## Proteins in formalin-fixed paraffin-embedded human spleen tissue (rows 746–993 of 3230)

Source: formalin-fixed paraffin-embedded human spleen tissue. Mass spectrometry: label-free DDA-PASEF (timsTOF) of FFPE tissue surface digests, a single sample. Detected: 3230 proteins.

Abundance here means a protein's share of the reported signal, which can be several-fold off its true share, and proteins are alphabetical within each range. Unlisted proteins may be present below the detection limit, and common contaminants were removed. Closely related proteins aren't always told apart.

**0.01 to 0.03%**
A1BG – Alpha-1B-glycoprotein [P04217]
ABHD14B – Putative protein-lysine deacylase ABHD14B [Q96IU4]
ABI3 – ABI gene family member 3 [Q9P2A4]
ACO1 – Cytoplasmic aconitate hydratase [P21399]
ADD1 – Alpha-adducin [P35611]
ADH5 – Alcohol dehydrogenase class-3 [P11766]
ADRM1 – Proteasomal ubiquitin receptor ADRM1 [Q16186]
AFDN – Afadin [P55196]
AIP – AH receptor-interacting protein [O00170]
AKAP13 – A-kinase anchor protein 13 [Q12802]
AKR1B1 – Aldo-keto reductase family 1 member B1 [P15121]
AKR7A2 – Aflatoxin B1 aldehyde reductase member 2 [O43488]
AMPD2 – AMP deaminase 2 [Q01433]
ANK2 – Ankyrin-2 [Q01484]
APBB1IP – Amyloid beta A4 precursor protein-binding family B member 1-interacting protein [Q7Z5R6]
API5 – Apoptosis inhibitor 5 [Q9BZZ5]
APMAP – Adipocyte plasma membrane-associated protein [Q9HDC9]
APOA4 – Apolipoprotein A-IV [P06727]
APPL1 – DCC-interacting protein 13-alpha [Q9UKG1]
ARHGEF1 – Rho guanine nucleotide exchange factor 1 [Q92888]
ARID1A – AT-rich interactive domain-containing protein 1A [O14497]
ARPC2 – Actin-related protein 2/3 complex subunit 2 [O15144]
ARPC4 – Actin-related protein 2/3 complex subunit 4 [P59998]
ARVCF – Splicing regulator ARVCF [O00192]
ATP1A1 – Sodium/potassium-transporting ATPase subunit alpha-1 [P05023]
ATP5PO – ATP synthase peripheral stalk subunit OSCP, mitochondrial [P48047]
ATP6V1A – V-type proton ATPase catalytic subunit A [P38606]
ATXN2L – Ataxin-2-like protein [Q8WWM7]
AZU1 – Azurocidin [P20160]
BACC1 – BPTF-associated chromatin complex component 1 [Q8IXM2]
BIN1 – Myc box-dependent-interacting protein 1 [O00499]
CAND1 – Cullin-associated NEDD8-dissociated protein 1 [Q86VP6]
CAPNS1 – Calpain small subunit 1 [P04632]
CAPZA2 – F-actin-capping protein subunit alpha-2 [P47755]
CCAR1 – Cell division cycle and apoptosis regulator protein 1 [Q8IX12]
CELF2 – CUGBP Elav-like family member 2 [O95319]
CES1 – Liver carboxylesterase 1 [P23141]
CHMP2A – Charged multivesicular body protein 2a [O43633]
CNPY3 – Protein canopy homolog 3 [Q9BT09]
CORO7 – Coronin-7 [P57737]
CP – Ceruloplasmin [P00450]
CREB1 – Cyclic AMP-responsive element-binding protein 1 [P16220]
CTSS – Cathepsin S [P25774]
CYB5R3 – NADH-cytochrome b5 reductase 3 [P00387]
CYCS – Cytochrome c [P99999]
DAZAP1 – DAZ-associated protein 1 [Q96EP5]
DBN1 – Drebrin [Q16643]
DCN – Decorin [P07585]
DDAH1 – N(G),N(G)-dimethylarginine dimethylaminohydrolase 1 [O94760]
DDX1 – ATP-dependent RNA helicase DDX1 [Q92499]
DDX18 – ATP-dependent RNA helicase DDX18 [Q9NVP1]
DDX3X – ATP-dependent RNA helicase DDX3X [O00571]
DKC1 – H/ACA ribonucleoprotein complex subunit DKC1 [O60832]
DMTN – Dematin [Q08495]
DNM1L – Dynamin-1-like protein [O00429]
DNPEP – Aspartyl aminopeptidase [Q9ULA0]
DPP3 – Dipeptidyl peptidase 3 [Q9NY33]
DYSF – Dysferlin [O75923]
EFHD1 – EF-hand domain-containing protein D1 [Q9BUP0]
EHD4 – EH domain-containing protein 4 [Q9H223]
EIF3B – Eukaryotic translation initiation factor 3 subunit B [P55884]
EIF4G2 – Eukaryotic translation initiation factor 4 gamma 2 [P78344]
EIF5A – Eukaryotic translation initiation factor 5A-1 [P63241]
EIF5AL1 – Eukaryotic translation initiation factor 5A-1-like [Q6IS14]
ELF1 – ETS-related transcription factor Elf-1 [P32519]
ENDOD1 – Endonuclease domain-containing 1 protein [O94919]
ENPEP – Glutamyl aminopeptidase [Q07075]
EPN1 – Epsin-1 [Q9Y6I3]
EPS15 – Epidermal growth factor receptor substrate 15 [P42566]
ERP44 – Endoplasmic reticulum resident protein 44 [Q9BS26]
ESD – S-formylglutathione hydrolase [P10768]
ESYT1 – Extended synaptotagmin-1 [Q9BSJ8]
F13A1 – Coagulation factor XIII A chain [P00488]
FAM120A – Constitutive coactivator of PPAR-gamma-like protein 1 [Q9NZB2]
FARSA – Phenylalanine--tRNA ligase alpha subunit [Q9Y285]
FCER1G – High affinity immunoglobulin epsilon receptor subunit gamma [P30273]
FKBP5 – Peptidyl-prolyl cis-trans isomerase FKBP5 [Q13451]
G6PD – Glucose-6-phosphate 1-dehydrogenase [P11413]
GAA – Lysosomal alpha-glucosidase [P10253]
GDI1 – Rab GDP dissociation inhibitor alpha [P31150]
GET3 – ATPase GET3 [O43681]
GLO1 – Lactoylglutathione lyase [Q04760]
GNG2 – Guanine nucleotide-binding protein G(I)/G(S)/G(O) subunit gamma-2 [P59768]
GOT1 – Aspartate aminotransferase, cytoplasmic [P17174]
GP1BB – Platelet glycoprotein Ib beta chain [P13224]
GPKOW – G-patch domain and KOW motifs-containing protein [Q92917]
GRB2 – Growth factor receptor-bound protein 2 [P62993]
GSTO1 – Glutathione S-transferase omega-1 [P78417]
GTF2F1 – General transcription factor IIF subunit 1 [P35269]
GTF2I – General transcription factor II-I [P78347]
GYG1 – Glycogenin-1 [P46976]
H2AC21 – Histone H2A type 2-B [Q8IUE6]
HADHB – Trifunctional enzyme subunit beta, mitochondrial [P55084]
HBG2 – Hemoglobin subunit gamma-2 [P69892]
HDGFL3 – Hepatoma-derived growth factor-related protein 3 [Q9Y3E1]
HK1 – Hexokinase-1 [P19367]
HLA-E – HLA class I histocompatibility antigen, alpha chain E [P13747]
HSPD1 – 60 kDa heat shock protein, mitochondrial [P10809]
HUWE1 – E3 ubiquitin-protein ligase HUWE1 [Q7Z6Z7]
ICAM3 – Intercellular adhesion molecule 3 [P32942]
IGKC – Immunoglobulin kappa constant [P01834]
IGKV3-20 – Immunoglobulin kappa variable 3-20 [P01619]
ITGAL – Integrin alpha-L [P20701]
JPT2 – Jupiter microtubule associated homolog 2 [Q9H910]
KIF5C – Kinesin heavy chain isoform 5C [O60282]
KLC1 – Kinesin light chain 1 [Q07866]
LAMC1 – Laminin subunit gamma-1 [P11047]
LAMTOR1 – Ragulator complex protein LAMTOR1 [Q6IAA8]
LBR – Delta(14)-sterol reductase LBR [Q14739]
LCP2 – Lymphocyte cytosolic protein 2 [Q13094]
LGMN – Legumain [Q99538]
LIMCH1 – LIM and calponin homology domains-containing protein 1 [Q9UPQ0]
LMAN1 – Protein ERGIC-53 [P49257]
LRCH4 – Leucine-rich repeat and calponin homology domain-containing protein 4 [O75427]
LRP1 – Prolow-density lipoprotein receptor-related protein 1 [Q07954]
LYZ – Lysozyme C [P61626]
MAP7D1 – MAP7 domain-containing protein 1 [Q3KQU3]
MAPRE1 – Microtubule-associated protein RP/EB family member 1 [Q15691]
METAP2 – Methionine aminopeptidase 2 [P50579]
MICALL2 – MICAL-like protein 2 [Q8IY33]
MPP1 – 55 kDa erythrocyte membrane protein [Q00013]
MTAP – S-methyl-5'-thioadenosine phosphorylase [Q13126]
MYO9B – Unconventional myosin-IXb [Q13459]
MZB1 – Marginal zone B- and B1-cell-specific protein [Q8WU39]
NACA – Nascent polypeptide-associated complex subunit alpha, muscle-specific form [E9PAV3]
NAMPT – Nicotinamide phosphoribosyltransferase [P43490]
NDRG1 – Protein NDRG1 [Q92597]
NHERF2 – Na(+)/H(+) exchange regulatory cofactor NHE-RF2 [Q15599]
NIBAN2 – Protein Niban 2 [Q96TA1]
NRIP2 – Nuclear receptor-interacting protein 2 [Q9BQI9]
NUP153 – Nuclear pore complex protein Nup153 [P49790]
NUP214 – Nuclear pore complex protein Nup214 [P35658]
NUP50 – Nuclear pore complex protein Nup50 [Q9UKX7]
OGFR – Opioid growth factor receptor [Q9NZT2]
PABPN1 – Polyadenylate-binding protein 2 [Q86U42]
PFAS – Phosphoribosylformylglycinamidine synthase [O15067]
PGLS – 6-phosphogluconolactonase [O95336]
PGRMC1 – Membrane-associated progesterone receptor component 1 [O00264]
PHB1 – Prohibitin 1 [P35232]
PNN – Pinin [Q9H307]
PNP – Purine nucleoside phosphorylase [P00491]
PNPO – Pyridoxine-5'-phosphate oxidase [Q9NVS9]
PPM1F – Protein phosphatase 1F [P49593]
PPP1CA – Serine/threonine-protein phosphatase PP1-alpha catalytic subunit [P62136]
PPT1 – Palmitoyl-protein thioesterase 1 [P50897]
PRKAR1A – cAMP-dependent protein kinase type I-alpha regulatory subunit [P10644]
PRKCB – Protein kinase C beta type [P05771]
PRPF19 – Pre-mRNA-processing factor 19 [Q9UMS4]
PRPF40A – Pre-mRNA-processing factor 40 homolog A [O75400]
PRPF6 – Pre-mRNA-processing factor 6 [O94906]
PRTN3 – Myeloblastin [P24158]
PSMA5 – Proteasome subunit alpha type-5 [P28066]
PSMA7 – Proteasome subunit alpha type-7 [O14818]
PSMC3 – 26S proteasome regulatory subunit 6A [P17980]
PSMD1 – 26S proteasome non-ATPase regulatory subunit 1 [Q99460]
PSMD2 – 26S proteasome non-ATPase regulatory subunit 2 [Q13200]
PSME2 – Proteasome activator complex subunit 2 [Q9UL46]
PSTPIP2 – Proline-serine-threonine phosphatase-interacting protein 2 [Q9H939]
PTPRCAP – Protein tyrosine phosphatase receptor type C-associated protein [Q14761]
PURA – Transcriptional activator protein Pur-alpha [Q00577]
PYGB – Glycogen phosphorylase, brain form [P11216]
PYGL – Glycogen phosphorylase, liver form [P06737]
RAB14 – Ras-related protein Rab-14 [P61106]
RAC1 – Ras-related C3 botulinum toxin substrate 1 [P63000]
RAI14 – Ankycorbin [Q9P0K7]
RASAL3 – RAS protein activator like-3 [Q86YV0]
RASIP1 – Ras-interacting protein 1 [Q5U651]
RBM10 – RNA-binding protein 10 [P98175]
RBM12B – RNA-binding protein 12B [Q8IXT5]
RBM17 – Splicing factor 45 [Q96I25]
RBM25 – RNA-binding protein 25 [P49756]
RCC2 – Protein RCC2 [Q9P258]
RDX – Radixin [P35241]
RHOG – Rho-related GTP-binding protein RhoG [P84095]
RNASE3 – Eosinophil cationic protein [P12724]
RNF213 – E3 ubiquitin-protein ligase RNF213 [Q63HN8]
RNPEP – Aminopeptidase B [Q9H4A4]
RPL12 – Large ribosomal subunit protein uL11 [P30050]
RPL35 – Large ribosomal subunit protein uL29 [P42766]
RPL39 – Large ribosomal subunit protein eL39 [P62891]
RPLP0P6 – Putative ribosomal protein uL10-like [Q8NHW5]
RPS27L – Ribosomal protein eS27-like [Q71UM5]
RSL1D1 – Ribosomal L1 domain-containing protein 1 [O76021]
RSU1 – Ras suppressor protein 1 [Q15404]
S100A10 – Protein S100-A10 [P60903]
SAFB2 – Scaffold attachment factor B2 [Q14151]
SARS1 – Serine--tRNA ligase, cytoplasmic [P49591]
SCAF4 – SR-related and CTD-associated factor 4 [O95104]
SCAMP3 – Secretory carrier-associated membrane protein 3 [O14828]
SERPINB6 – Serpin B6 [P35237]
SLC3A2 – Amino acid transporter heavy chain SLC3A2 [P08195]
SLK – STE20-like serine/threonine-protein kinase [Q9H2G2]
SMARCA2 – SWI/SNF-related matrix-associated actin-dependent regulator of chromatin subfamily A member 2 [P51531]
SMARCA5 – SWI/SNF-related matrix-associated actin-dependent regulator of chromatin subfamily A member 5 [O60264]
SMTN – Smoothelin [P53814]
SNCA – Alpha-synuclein [P37840]
SNRPA – U1 small nuclear ribonucleoprotein A [P09012]
SNX1 – Sorting nexin-1 [Q13596]
SON – Protein SON [P18583]
SPTA1 – Spectrin alpha chain, erythrocytic 1 [P02549]
SRP14 – Signal recognition particle 14 kDa protein [P37108]
SRRT – Serrate RNA effector molecule homolog [Q9BXP5]
SRSF5 – Serine/arginine-rich splicing factor 5 [Q13243]
SRSF9 – Serine/arginine-rich splicing factor 9 [Q13242]
SSRP1 – FACT complex subunit SSRP1 [Q08945]
ST13 – Hsc70-interacting protein [P50502]
ST13P5 – Putative protein FAM10A5 [Q8NFI4]
STMN2 – Stathmin-2 [Q93045]
STRN – Striatin [O43815]
STX12 – Syntaxin-12 [Q86Y82]
STXBP2 – Syntaxin-binding protein 2 [Q15833]
SUGT1 – Protein SGT1 homolog [Q9Y2Z0]
SUMO2 – Small ubiquitin-related modifier 2 [P61956]
SUMO3 – Small ubiquitin-related modifier 3 [P55854]
SUN2 – SUN domain-containing protein 2 [Q9UH99]
SUPT16H – FACT complex subunit SPT16 [Q9Y5B9]
SUPT5H – Transcription elongation factor SPT5 [O00267]
TACC1 – Transforming acidic coiled-coil-containing protein 1 [O75410]
TAF15 – TATA-binding protein-associated factor 2N [Q92804]
TARDBP – TAR DNA-binding protein 43 [Q13148]
TBC1D10C – Carabin [Q8IV04]
TCERG1 – Transcription elongation regulator 1 [O14776]
TCP1 – T-complex protein 1 subunit alpha [P17987]
TES – Testin [Q9UGI8]
TGFBI – Transforming growth factor-beta-induced protein ig-h3 [Q15582]
THY1 – Thy-1 membrane glycoprotein [P04216]
TIAL1 – Nucleolysin TIAR [Q01085]
TJP1 – Tight junction protein 1 [Q07157]
TMX1 – Thioredoxin-related transmembrane protein 1 [Q9H3N1]
TNS2 – Tensin-2 [Q63HR2]
TPM1 – Tropomyosin alpha-1 chain [P09493]
TRIM25 – E3 ubiquitin/ISG15 ligase TRIM25 [Q14258]
TSTD1 – Thiosulfate:glutathione sulfurtransferase [Q8NFU3]
UBAP2L – Ubiquitin-associated protein 2-like [Q14157]
UBE2I – SUMO-conjugating enzyme UBC9 [P63279]
UBE2V1 – Ubiquitin-conjugating enzyme E2 variant 1 [Q13404]
UGP2 – UTP--glucose-1-phosphate uridylyltransferase [Q16851]
UPF1 – Regulator of nonsense transcripts 1 [Q92900]
USP5 – Ubiquitin carboxyl-terminal hydrolase 5 [P45974]
VAPA – Vesicle-associated membrane protein-associated protein A [Q9P0L0]
VWF – von Willebrand factor [P04275]
WBP11 – WW domain-binding protein 11 [Q9Y2W2]
WDR44 – WD repeat-containing protein 44 [Q5JSH3]
WNK1 – Serine/threonine-protein kinase WNK1 [Q9H4A3]
YARS1 – Tyrosine--tRNA ligase, cytoplasmic [P54577]
YLPM1 – YLP motif-containing protein 1 [P49750]
ZC3H4 – Zinc finger CCCH domain-containing protein 4 [Q9UPT8]
ZFR – Zinc finger RNA-binding protein [Q96KR1]